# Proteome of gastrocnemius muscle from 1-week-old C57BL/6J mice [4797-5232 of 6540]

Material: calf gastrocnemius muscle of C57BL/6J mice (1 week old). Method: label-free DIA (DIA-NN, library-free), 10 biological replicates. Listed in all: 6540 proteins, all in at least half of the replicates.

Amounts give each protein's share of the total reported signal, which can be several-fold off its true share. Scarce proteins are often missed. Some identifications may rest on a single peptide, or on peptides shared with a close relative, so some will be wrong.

Rank,Gene,Description,Abundance (ppm)
4797,Gpaa1,GPI-anchor transamidase component GPAA1,5.2
4798,Rp2,Protein XRP2,5.2
4799,Yipf3,Protein YIPF3,5.2
4800,Gbp7,Guanylate-binding protein 7,5.2
4801,Gm55359,Complex1_LYR_dom domain-containing protein,5.2
4802,Dach1,Dachshund homolog 1,5.2
4803,Msrb2,"Methionine-R-sulfoxide reductase B2, mitochondrial",5.2
4804,Hectd3,E3 ubiquitin-protein ligase HECTD3,5.2
4805,Glmp,Glycosylated lysosomal membrane protein,5.2
4806,Ube2e3,Ubiquitin-conjugating enzyme E2 E3,5.2
4807,Rftn1,Raftlin,5.2
4808,Zeb1,Zinc finger E-box-binding homeobox 1,5.2
4809,Fbxo3,F-box only protein 3,5.2
4810,Tgfbr3,Transforming growth factor beta receptor type 3,5.2
4811,Pcyox1l,Prenylcysteine oxidase 1-like,5.2
4812,Zw10,Centromere/kinetochore protein zw10 homolog,5.2
4813,Papola,Poly(A) polymerase alpha,5.2
4814,Ccdc93,Coiled-coil domain-containing protein 93,5.2
4815,Rasa3,Ras GTPase-activating protein 3,5.2
4816,Gcc2,GRIP and coiled-coil domain-containing protein 2,5.2
4817,Ints7,Integrator complex subunit 7,5.2
4818,Qprt,Nicotinate-nucleotide pyrophosphorylase [carboxylating],5.2
4819,Spats2l,SPATS2-like protein,5.2
4820,Hbb-y,Hemoglobin subunit epsilon-Y2,5.2
4821,Erlec1,Endoplasmic reticulum lectin 1,5.2
4822,Ipo11,Importin-11,5.2
4823,Mdk,Midkine,5.2
4824,Lsm12,Protein LSM12,5.1
4825,Dnaaf5,Dynein axonemal assembly factor 5,5.1
4826,Ror2,Tyrosine-protein kinase transmembrane receptor ROR2,5.1
4827,Adhfe1,"Hydroxyacid-oxoacid transhydrogenase, mitochondrial",5.1
4828,Nsmce1,Non-structural maintenance of chromosomes element 1 homolog,5.1
4829,Parn,Poly(A)-specific ribonuclease PARN,5.1
4830,Zdhhc5,Palmitoyltransferase ZDHHC5,5.1
4831,Irf4,Interferon regulatory factor 4,5.1
4832,Dennd10,DENN domain-containing protein 10,5.1
4833,Ctcf,Transcriptional repressor CTCF,5.1
4834,Il16,Pro-interleukin-16,5.1
4835,Vac14,Protein VAC14 homolog,5.1
4836,Fam76b,Protein FAM76B,5.1
4837,Mospd2,Motile sperm domain-containing protein 2,5.1
4838,Mad2l1,Mitotic spindle assembly checkpoint protein MAD2A,5.1
4839,Higd1a,"HIG1 domain family member 1A, mitochondrial",5.1
4840,Nudt8,Mitochondrial coenzyme A diphosphatase NUDT8,5.1
4841,Nelfe,Negative elongation factor E,5
4842,Ptdss2,Phosphatidylserine synthase 2,5
4843,Zfand2b,AN1-type zinc finger protein 2B,5
4844,Tmtc3,Protein O-mannosyl-transferase TMTC3,5
4845,Stard5,StAR-related lipid transfer protein 5,5
4846,Adgrl2,Adhesion G protein-coupled receptor L2,5
4847,Tnn,Tenascin-N,5
4848,Raf1,RAF proto-oncogene serine/threonine-protein kinase,5
4849,Shoc2,Leucine-rich repeat protein SHOC-2,5
4850,Bnip3,BCL2/adenovirus E1B 19 kDa protein-interacting protein 3,5
4851,Tmem9,Proton-transporting V-type ATPase complex assembly regulator TMEM9,5
4852,Tmem39b,Transmembrane protein 39B,5
4853,Smoc2,SPARC-related modular calcium-binding protein 2,5
4854,Jmy,Junction-mediating and -regulatory protein,5
4855,Becn1,Beclin-1,5
4856,Lig3,DNA ligase 3,5
4857,Igfbp3,Insulin-like growth factor-binding protein 3,5
4858,Cmtm3,CKLF-like MARVEL transmembrane domain-containing protein 3,5
4859,Sgf29,SAGA-associated factor 29,5
4860,Scfd2,Sec1 family domain-containing protein 2,5
4861,Vps33a,Vacuolar protein sorting-associated protein 33A,5
4862,Vasn,Vasorin,5
4863,Ctss,Cathepsin S,5
4864,Syne3,Nesprin-3,5
4865,Rprd2,Regulation of nuclear pre-mRNA domain-containing protein 2,5
4866,Mboat7,Membrane-bound acylglycerophosphatidylinositol O-acyltransferase MBOAT7,5
4867,Zfand1,AN1-type zinc finger protein 1,5
4868,Slc9a2,Sodium/hydrogen exchanger 2,5
4869,Rgcc,Regulator of cell cycle RGCC,5
4870,Rdh13,Retinol dehydrogenase 13,5
4871,Gsdmd,Gasdermin-D,5
4872,Uri1,Unconventional prefoldin RPB5 interactor,5
4873,Prkab1,5'-AMP-activated protein kinase subunit beta-1,5
4874,Lsmem2,Leucine-rich single-pass membrane protein 2,5
4875,Mrps14,Small ribosomal subunit protein uS14m,5
4876,Ddias,DNA damage-induced apoptosis suppressor protein,5
4877,Tns3,Tensin-3,5
4878,Ubac2,Ubiquitin-associated domain-containing protein 2,5
4879,Arl6ip1,ADP-ribosylation factor-like protein 6-interacting protein 1,4.9
4880,Echdc2,"Enoyl-CoA hydratase domain-containing protein 2, mitochondrial",4.9
4881,Med29,Mediator of RNA polymerase II transcription subunit 29,4.9
4882,Ccdc186,Coiled-coil domain-containing protein 186,4.9
4883,Btd,Biotinidase,4.9
4884,Ptprg,Receptor-type tyrosine-protein phosphatase gamma,4.9
4885,Lpgat1,Acyl-CoA:lysophosphatidylglycerol acyltransferase 1,4.9
4886,Spg7,Mitochondrial inner membrane m-AAA protease component paraplegin,4.9
4887,Trmt10c,tRNA methyltransferase 10 homolog C,4.9
4888,Mindy1,Ubiquitin carboxyl-terminal hydrolase MINDY-1,4.9
4889,Chrac1,Chromatin accessibility complex protein 1,4.9
4890,Znf22,Zinc finger protein 22,4.9
4891,Slc2a1,"Solute carrier family 2, facilitated glucose transporter member 1",4.9
4892,Ccdc69,Coiled-coil domain-containing protein 69,4.9
4893,Msh2,DNA mismatch repair protein Msh2,4.9
4894,Col9a1,Collagen alpha-1(IX) chain,4.9
4895,Pgap1,GPI inositol-deacylase,4.9
4896,Slc9a1,Sodium/hydrogen exchanger 1,4.9
4897,Nagpa,N-acetylglucosamine-1-phosphodiester alpha-N-acetylglucosaminidase,4.9
4898,Vps41,Vacuolar protein sorting-associated protein 41 homolog,4.9
4899,Pnpla8,Calcium-independent phospholipase A2-gamma,4.9
4900,Ahdc1,Transcription factor Gibbin,4.9
4901,Letmd1,LETM1 domain-containing protein 1,4.9
4902,Dpp8,Dipeptidyl peptidase 8,4.9
4903,Myo6,Unconventional myosin-VI,4.9
4904,Sipa1,Signal-induced proliferation-associated protein 1,4.9
4905,Rere,Arginine-glutamic acid dipeptide repeats protein,4.8
4906,Tgoln1,Trans-Golgi network integral membrane protein 1,4.8
4907,Atp6v0c,V-type proton ATPase 16 kDa proteolipid subunit c,4.8
4908,Morf4l1,Mortality factor 4-like protein 1,4.8
4909,Rptor,Regulatory-associated protein of mTOR,4.8
4910,Lrch3,DISP complex protein LRCH3,4.8
4911,Trmt2a,tRNA (uracil-5-)-methyltransferase homolog A,4.8
4912,Kctd17,Potassium channel tetramerisation domain-containing 17,4.8
4913,Ifi211,Interferon-activable protein 211,4.8
4914,Scly,Selenocysteine lyase,4.8
4915,Znf865,Zinc finger protein 865,4.8
4916,Gstt3,Glutathione S-transferase theta-3,4.8
4917,Phip,PH-interacting protein,4.8
4918,Gpalpp1,GPALPP motifs-containing protein 1,4.8
4919,Noc3l,Nucleolar complex protein 3 homolog,4.8
4920,Foxo3,Forkhead box protein O3,4.8
4921,Gas2,Growth arrest-specific protein 2,4.8
4922,Myo9b,Unconventional myosin-IXb,4.8
4923,Lsm14b,Protein LSM14 homolog B,4.8
4924,Cetn2,Centrin-2,4.8
4925,Dmxl1,DmX-like protein 1,4.8
4926,Pi4k2a,Phosphatidylinositol 4-kinase type 2-alpha,4.8
4927,Pomp,Proteasome maturation protein,4.8
4928,Tmem106b,Transmembrane protein 106B,4.8
4929,Ncapd2,Condensin complex subunit 1,4.8
4930,Fer,Tyrosine-protein kinase Fer,4.8
4931,Taok3,Serine/threonine-protein kinase TAO3,4.7
4932,Edc3,Enhancer of mRNA-decapping protein 3,4.7
4933,Hspa1l,Heat shock 70 kDa protein 1-like,4.7
4934,Agpat2,1-acyl-sn-glycerol-3-phosphate acyltransferase beta,4.7
4935,Snx7,Sorting nexin-7,4.7
4936,Znf512,Zinc finger protein 512,4.7
4937,Prrx1,Paired mesoderm homeobox protein 1,4.7
4938,Eps8,Epidermal growth factor receptor kinase substrate 8,4.7
4939,Ston1,Stonin-1,4.7
4940,Ccnk,Cyclin-K,4.7
4941,Paox,Peroxisomal N(1)-acetyl-spermine/spermidine oxidase,4.7
4942,Gstk1,Glutathione S-transferase kappa 1,4.7
4943,Ddx18,ATP-dependent RNA helicase DDX18,4.7
4944,Shtn1,Shootin-1,4.7
4945,Cul4b,Cullin-4B,4.7
4946,Pgghg,Protein-glucosylgalactosylhydroxylysine glucosidase,4.7
4947,Zhx2,Zinc fingers and homeoboxes protein 2,4.7
4948,Fam210a,Protein FAM210A,4.7
4949,Cilp2,Cartilage intermediate layer protein 2,4.7
4950,Bloc1s3,Biogenesis of lysosome-related organelles complex 1 subunit 3,4.7
4951,Lyar,Cell growth-regulating nucleolar protein,4.7
4952,Brix1,Ribosome biogenesis protein BRX1 homolog,4.7
4953,Sp3,Transcription factor Sp3,4.7
4954,Itga8,Integrin alpha-8,4.7
4955,Itsn2,Intersectin-2,4.7
4956,Aplp2,Amyloid beta precursor like protein 2,4.7
4957,Mul1,Mitochondrial ubiquitin ligase activator of NFKB 1,4.6
4958,Xab2,Pre-mRNA-splicing factor SYF1,4.6
4959,Fcer1g,High affinity immunoglobulin epsilon receptor subunit gamma,4.6
4960,Tmem143,Transmembrane protein 143,4.6
4961,Pik3r4,Phosphoinositide 3-kinase regulatory subunit 4,4.6
4962,Malsu1,Mitochondrial assembly of ribosomal large subunit protein 1,4.6
4963,Med10,Mediator of RNA polymerase II transcription subunit 10,4.6
4964,Commd7,COMM domain-containing protein 7,4.6
4965,Sqstm1,Sequestosome-1,4.6
4966,Trrap,Transformation/transcription domain-associated protein,4.6
4967,Tarbp2,RISC-loading complex subunit TARBP2,4.6
4968,Appl2,DCC-interacting protein 13-beta,4.6
4969,Cfap36,Cilia- and flagella-associated protein 36,4.6
4970,Rars2,"Probable arginine--tRNA ligase, mitochondrial",4.6
4971,Elovl5,Very long chain fatty acid elongase 5,4.6
4972,Clpb,Mitochondrial disaggregase,4.6
4973,Ikbkb,Inhibitor of nuclear factor kappa-B kinase subunit beta,4.6
4974,Exoc6b,Exocyst complex component 6B,4.6
4975,Rflnb,Refilin-B,4.6
4976,Klhl22,Kelch-like protein 22,4.6
4977,Cep170b,Centrosomal protein of 170 kDa protein B,4.6
4978,Pigu,GPI-anchor transamidase component PIGU,4.6
4979,Plcd4,"1-phosphatidylinositol 4,5-bisphosphate phosphodiesterase delta-4",4.6
4980,Ptpn6,Tyrosine-protein phosphatase non-receptor type 6,4.6
4981,Cyct,"Cytochrome c, testis-specific",4.6
4982,Wipi2,WD repeat domain phosphoinositide-interacting protein 2,4.6
4983,Cdc40,Pre-mRNA-processing factor 17,4.6
4984,Tamm41,"Phosphatidate cytidylyltransferase, mitochondrial",4.6
4985,Tdrkh,Tudor and KH domain-containing protein,4.6
4986,Ebf3,Transcription factor COE3,4.6
4987,Hdac6,Protein deacetylase HDAC6,4.6
4988,Tbc1d9b,TBC1 domain family member 9B,4.6
4989,Ncdn,Neurochondrin,4.6
4990,Cdk2,Cyclin-dependent kinase 2,4.6
4991,Exosc8,Exosome complex component RRP43,4.6
4992,Gskip,GSK3B-interacting protein,4.6
4993,Ighv10-3,Immunoglobulin heavy variable V10-3,4.5
4994,Acsl4,Long-chain-fatty-acid--CoA ligase 4,4.5
4995,Ubxn6,UBX domain-containing protein 6,4.5
4996,Dusp22,Dual specificity protein phosphatase 22,4.5
4997,Trappc11,Trafficking protein particle complex subunit 11,4.5
4998,Smg8,Nonsense-mediated mRNA decay factor SMG8,4.5
4999,Rbms3,"RNA-binding motif, single-stranded-interacting protein 3",4.5
5000,Ankle2,Ankyrin repeat and LEM domain-containing protein 2,4.5
5001,Ciao3,Cytosolic iron-sulfur assembly component 3,4.5
5002,Zc3hav1,Zinc finger CCCH-type antiviral protein 1,4.5
5003,Scamp1,Secretory carrier-associated membrane protein 1,4.5
5004,Jund,Transcription factor JunD,4.5
5005,Gprasp1,G-protein coupled receptor-associated sorting protein 1,4.5
5006,Rps6ka1,Ribosomal protein S6 kinase alpha-1,4.5
5007,Stk10,Serine/threonine-protein kinase 10,4.5
5008,Hapln4,Hyaluronan and proteoglycan link protein 4,4.5
5009,Srpk2,SRSF protein kinase 2,4.5
5010,Ralgapb,Ral GTPase-activating protein subunit beta,4.5
5011,Crnkl1,Crooked neck-like protein 1,4.5
5012,Cadm1,Cell adhesion molecule 1,4.5
5013,Skic3,Superkiller complex protein 3,4.5
5014,Rmnd5a,E3 ubiquitin-protein ligase RMND5A,4.5
5015,Atraid,All-trans retinoic acid-induced differentiation factor,4.5
5016,Tmcc3,Transmembrane and coiled-coil domain protein 3,4.5
5017,Frmd5,FERM domain-containing protein 5,4.5
5018,Znf148,Zinc finger protein 148,4.5
5019,Rab24,Ras-related protein Rab-24,4.5
5020,Wdr70,WD repeat-containing protein 70,4.5
5021,Atg4a,Cysteine protease ATG4A,4.5
5022,Sugp1,SURP and G-patch domain-containing protein 1,4.5
5023,Zng1,Zinc-regulated GTPase metalloprotein activator 1,4.5
5024,Igtp,Immunity-related GTPase family M protein 3,4.5
5025,Nhsl2,NHS-like protein 2,4.5
5026,Grid2,"Glutamate receptor ionotropic, delta-2",4.5
5027,Gopc,Golgi-associated PDZ and coiled-coil motif-containing protein,4.5
5028,Tbc1d1,TBC1 domain family member 1,4.5
5029,Crmp1,Dihydropyrimidinase-related protein 1,4.5
5030,Thap11,THAP domain-containing protein 11,4.5
5031,Ldah,Lipid droplet-associated hydrolase,4.5
5032,Mvk,Mevalonate kinase,4.4
5033,Pde4d,"3',5'-cyclic-AMP phosphodiesterase 4D",4.4
5034,Comtd1,Catechol O-methyltransferase domain-containing protein 1,4.4
5035,Ankrd40,Ankyrin repeat domain-containing protein 40,4.4
5036,Wdr7,WD repeat-containing protein 7,4.4
5037,Ptprc,Receptor-type tyrosine-protein phosphatase C,4.4
5038,Epm2aip1,EPM2A-interacting protein 1,4.4
5039,Naglu,Alpha-N-acetylglucosaminidase,4.4
5040,Txnip,Thioredoxin-interacting protein,4.4
5041,Ptpn13,Tyrosine-protein phosphatase non-receptor type 13,4.4
5042,Slc7a14,Solute carrier family 7 member 14,4.4
5043,Cdk12,Cyclin-dependent kinase 12,4.4
5044,Ttll11,Tubulin polyglutamylase TTLL11,4.4
5045,Prg2,Bone marrow proteoglycan,4.4
5046,Retreg3,Reticulophagy regulator 3,4.4
5047,Jak1,Tyrosine-protein kinase JAK1,4.4
5048,Lyplal1,Lysophospholipase-like protein 1,4.4
5049,Adat2,tRNA-specific adenosine deaminase 2,4.4
5050,Prcc,Papillary Renal Cell carcinoma (Translocation-associated),4.4
5051,Slc25a46,Mitochondrial outer membrane protein SLC25A46,4.4
5052,Erlin1,Erlin-1,4.4
5053,Pla2g4a,Cytosolic phospholipase A2,4.4
5054,Polr2g,DNA-directed RNA polymerase II subunit RPB7,4.4
5055,Foxo1,Forkhead box protein O1,4.4
5056,Anapc7,Anaphase-promoting complex subunit 7,4.4
5057,Msmo1,Methylsterol monooxygenase 1,4.4
5058,Plekha5,"Pleckstrin homology domain-containing, family A member 5",4.4
5059,Exosc4,Exosome complex component RRP41,4.4
5060,Afg1l,AFG1-like ATPase,4.4
5061,Ncapd3,Condensin-2 complex subunit D3,4.4
5062,Ctu2,Cytoplasmic tRNA 2-thiolation protein 2,4.4
5063,Nt5dc3,5'-nucleotidase domain-containing protein 3,4.4
5064,Med12,Mediator of RNA polymerase II transcription subunit 12,4.4
5065,Rex1bd,Required for excision 1-B domain-containing protein,4.4
5066,Heatr6,HEAT repeat-containing protein 6,4.4
5067,Trarg1,Trafficking regulator of GLUT4 1,4.4
5068,Ltv1,Protein LTV1 homolog,4.4
5069,Thbs2,Thrombospondin-2,4.3
5070,Chmp7,Charged multivesicular body protein 7,4.3
5071,Fry,Protein furry homolog,4.3
5072,Crtc2,CREB-regulated transcription coactivator 2,4.3
5073,Vamp4,Vesicle-associated membrane protein 4,4.3
5074,Gnaz,Guanine nucleotide-binding protein G(z) subunit alpha,4.3
5075,Trappc10,Trafficking protein particle complex subunit 10,4.3
5076,Rpf2,Ribosome production factor 2 homolog,4.3
5077,Olfml3,Olfactomedin-like protein 3,4.3
5078,Exosc2,Exosome complex component RRP4,4.3
5079,Rpl32-ps,Putative large ribosomal subunit protein eL32',4.3
5080,Asap1,"Arf-GAP with SH3 domain, ANK repeat and PH domain-containing protein 1",4.3
5081,Kctd11,BTB/POZ domain-containing protein KCTD11,4.3
5082,Mier1,Mesoderm induction early response protein 1,4.3
5083,Uap1,UDP-N-acetylhexosamine pyrophosphorylase,4.3
5084,Slc25a42,Mitochondrial coenzyme A transporter SLC25A42,4.3
5085,Washc5,WASH complex subunit 5,4.3
5086,Fli1,Friend leukemia integration 1 transcription factor,4.3
5087,Sec61a2,Protein transport protein Sec61 subunit alpha isoform 2,4.3
5088,Thoc5,THO complex subunit 5 homolog,4.3
5089,Vhl,von Hippel-Lindau disease tumor suppressor,4.3
5090,Rrad,GTP-binding protein RAD,4.3
5091,Zmynd8,"Zinc finger, MYND-type-containing 8",4.3
5092,Dpy19l1,Protein C-mannosyl-transferase DPY19L1,4.3
5093,Mtmr6,"Phosphatidylinositol-3,5-bisphosphate 3-phosphatase MTMR6",4.3
5094,Cgnl1,Cingulin-like protein 1,4.3
5095,Cog1,Conserved oligomeric Golgi complex subunit 1,4.2
5096,Ppp1r21,Protein phosphatase 1 regulatory subunit 21,4.2
5097,Aup1,Lipid droplet-regulating VLDL assembly factor AUP1,4.2
5098,Zhx3,Zinc fingers and homeoboxes protein 3,4.2
5099,Dus3l,tRNA-dihydrouridine(47) synthase [NAD(P)(+)]-like,4.2
5100,Crlf3,Cytokine receptor-like factor 3,4.2
5101,Tbc1d24,TBC1 domain family member 24,4.2
5102,Prdx6b,Peroxiredoxin-6,4.2
5103,Epx,Eosinophil peroxidase,4.2
5104,Arhgap24,Rho GTPase-activating protein 24,4.2
5105,Adgrf5,Adhesion G protein-coupled receptor F5,4.2
5106,Wdfy1,WD repeat and FYVE domain-containing protein 1,4.2
5107,Dhx36,ATP-dependent DNA/RNA helicase DHX36,4.2
5108,Mapk12,Mitogen-activated protein kinase 12,4.2
5109,Nt5e,5'-nucleotidase,4.2
5110,Naaa,N-acylethanolamine-hydrolyzing acid amidase,4.2
5111,Galm,Galactose mutarotase,4.2
5112,Hmcn1,Hemicentin-1,4.2
5113,Pogz,Pogo transposable element with ZNF domain,4.2
5114,Tpte,Transmembrane phosphatase with tensin homology,4.2
5115,Arid2,AT-rich interactive domain-containing protein 2,4.2
5116,Msto1,Protein misato homolog 1,4.2
5117,Znf428,Zinc finger protein 428,4.2
5118,Slc35b1,Solute carrier family 35 member B1,4.2
5119,Dnajc25,DnaJ homolog subfamily C member 25,4.2
5120,Rab32,Ras-related protein Rab-32,4.2
5121,Ormdl2,ORM1-like protein 2,4.1
5122,Dop1b,Protein DOP1B,4.1
5123,Vps72,Vacuolar protein sorting-associated protein 72 homolog,4.1
5124,Itgb2,Integrin beta-2,4.1
5125,Dido1,Death-inducer obliterator 1,4.1
5126,Pglyrp2,N-acetylmuramoyl-L-alanine amidase,4.1
5127,Coq8b,"Atypical kinase COQ8B, mitochondrial",4.1
5128,Nrbf2,Nuclear receptor-binding factor 2,4.1
5129,Tsr1,Pre-rRNA-processing protein TSR1 homolog,4.1
5130,Osbpl8,Oxysterol-binding protein-related protein 8,4.1
5131,Mrpl35,Large ribosomal subunit protein bL35m,4.1
5132,Jam2,Junctional adhesion molecule B,4.1
5133,Q9CYI0,Protein Njmu-R1,4.1
5134,Slc39a7,Zinc transporter SLC39A7,4.1
5135,Krt17,"Keratin, type I cytoskeletal 17",4.1
5136,Parpbp,PCNA-interacting partner,4.1
5137,Micall1,MICAL-like protein 1,4.1
5138,Ankzf1,tRNA endonuclease ANKZF1,4.1
5139,Rapgef3,Rap guanine nucleotide exchange factor 3,4.1
5140,Slc4a7,Sodium bicarbonate cotransporter 3,4.1
5141,Commd5,COMM domain-containing protein 5,4.1
5142,Plxnd1,Plexin-D1,4.1
5143,Rbsn,Rabenosyn-5,4.1
5144,Dhcr24,Delta(24)-sterol reductase,4.1
5145,Lmf1,Lipase maturation factor 1,4.1
5146,Usf2,Upstream stimulatory factor 2,4.1
5147,Nme3,Nucleoside diphosphate kinase 3,4.1
5148,Ppt1,Palmitoyl-protein thioesterase 1,4.1
5149,B1ARW8,Uncharacterized protein C1orf122 homolog,4.1
5150,Ube2l6,Ubiquitin/ISG15-conjugating enzyme E2 L6,4
5151,Vps37a,Vacuolar protein sorting-associated protein 37A,4
5152,Igkv12-44,Immunoglobulin kappa variable 12-44,4
5153,Gm12394,Predicted gene 12394,4
5154,Frem2,FRAS1-related extracellular matrix protein 2,4
5155,Znf598,E3 ubiquitin-protein ligase ZNF598,4
5156,Frmd8,FERM domain-containing protein 8,4
5157,Tns2,Tensin-2,4
5158,Baz2a,Bromodomain adjacent to zinc finger domain protein 2A,4
5159,Ttc3,E3 ubiquitin-protein ligase TTC3,4
5160,Arxes1/Arxes2,Adipocyte-related X-chromosome expressed sequence 1,4
5161,Med22,Mediator of RNA polymerase II transcription subunit 22,4
5162,Lvrn,Aminopeptidase Q,4
5163,Q9CWU4,UPF0690 protein C1orf52 homolog,4
5164,Psmb8,Proteasome subunit beta type-8,4
5165,Caap1,Caspase activity and apoptosis inhibitor 1,4
5166,Irs1,Insulin receptor substrate 1,4
5167,Gpld1,Phosphatidylinositol-glycan-specific phospholipase D,4
5168,2410002F23Rik,RIKEN cDNA 2410002F23 gene,4
5169,Taf4,TATA-box-binding protein-associated factor 4,4
5170,Esf1,ESF1 homolog,4
5171,Ankrd49,Ankyrin repeat domain-containing protein 49,4
5172,Golm1,Golgi membrane protein 1,4
5173,Adnp,Activity-dependent neuroprotector homeobox protein,4
5174,Zbtb20,Zinc finger and BTB domain-containing protein 20,4
5175,Tcaf2,TRPM8 channel-associated factor 2,4
5176,Tmem186,Transmembrane protein 186,4
5177,Slc27a6,Long-chain fatty acid transport protein 6,4
5178,Gabpb1,GA-binding protein subunit beta-1,4
5179,Rnf40,E3 ubiquitin-protein ligase BRE1B,4
5180,Selenow,Selenoprotein W,4
5181,Mgat2,"Alpha-1,6-mannosyl-glycoprotein 2-beta-N-acetylglucosaminyltransferase",4
5182,Trim3,Tripartite motif-containing protein 3,4
5183,Pisd,"Phosphatidylserine decarboxylase proenzyme, mitochondrial",4
5184,Mvd,Diphosphomevalonate decarboxylase,4
5185,Pip4p2,"Type 2 phosphatidylinositol 4,5-bisphosphate 4-phosphatase",3.9
5186,Phlda3,Pleckstrin homology-like domain family A member 3,3.9
5187,Rfc5,Replication factor C subunit 5,3.9
5188,Cnot7,CCR4-NOT transcription complex subunit 7,3.9
5189,Itga9,Integrin alpha-9,3.9
5190,Hacd2,Very-long-chain (3R)-3-hydroxyacyl-CoA dehydratase 2,3.9
5191,Slc20a2,Sodium-dependent phosphate transporter 2,3.9
5192,Rab3il1,Guanine nucleotide exchange factor for Rab-3A,3.9
5193,Kcna7,Potassium voltage-gated channel subfamily A member 7,3.9
5194,Il6st,Interleukin-6 receptor subunit beta,3.9
5195,Gnai1,Guanine nucleotide-binding protein G(i) subunit alpha-1,3.9
5196,Polr1d,DNA-directed RNA polymerases I and III subunit RPAC2,3.9
5197,Wapl,Wings apart-like protein homolog,3.9
5198,Gda,Guanine deaminase,3.9
5199,Ppcs,Phosphopantothenate--cysteine ligase,3.9
5200,Gtf3c3,"General transcription factor IIIC, polypeptide 3",3.9
5201,Casc3,Protein CASC3,3.9
5202,Thsd4,Thrombospondin type-1 domain-containing protein 4,3.9
5203,S100a1,Protein S100-A1,3.9
5204,Ppwd1,Peptidylprolyl isomerase domain and WD repeat-containing protein 1,3.9
5205,Get1,Guided entry of tail-anchored proteins factor 1,3.9
5206,Scn4a,Sodium channel protein type 4 subunit alpha,3.9
5207,Tex10,Testis-expressed protein 10,3.9
5208,Samd4b,Protein Smaug homolog 2,3.9
5209,Slc25a15,Mitochondrial ornithine transporter 1,3.9
5210,Pgm2l1,"Glucose 1,6-bisphosphate synthase",3.9
5211,Ttc9,Tetratricopeptide repeat protein 9A,3.9
5212,Arb2a,Cotranscriptional regulator ARB2A,3.9
5213,Abcb10,"ATP-binding cassette sub-family B member 10, mitochondrial",3.9
5214,Fdxr,"NADPH:adrenodoxin oxidoreductase, mitochondrial",3.9
5215,2310061I04Rik,RIKEN cDNA 2310061I04 gene,3.9
5216,Cd14,Monocyte differentiation antigen CD14,3.9
5217,Rsf1,Remodeling and spacing factor 1,3.9
5218,Cpne2,Copine-2,3.9
5219,Elovl6,Very long chain fatty acid elongase 6,3.9
5220,Stat6,Signal transducer and transcription activator 6,3.9
5221,Gne,Bifunctional UDP-N-acetylglucosamine 2-epimerase/N-acetylmannosamine kinase,3.9
5222,Tle1,Transducin-like enhancer protein 1,3.9
5223,Slc2a13,Proton myo-inositol cotransporter,3.8
5224,Gprc5c,G-protein coupled receptor family C group 5 member C,3.8
5225,C2cd2,C2 domain-containing protein 2,3.8
5226,Eif4e2,Eukaryotic translation initiation factor 4E type 2,3.8
5227,Extl2,Exostosin-like 2,3.8
5228,Ndel1,Nuclear distribution protein nudE-like 1,3.8
5229,Egln1,Egl nine homolog 1,3.8
5230,Mgat5,"Alpha-1,6-mannosylglycoprotein 6-beta-N-acetylglucosaminyltransferase A",3.8
5231,Stx2,Syntaxin-2,3.8
5232,Pxmp2,Peroxisomal membrane protein 2,3.8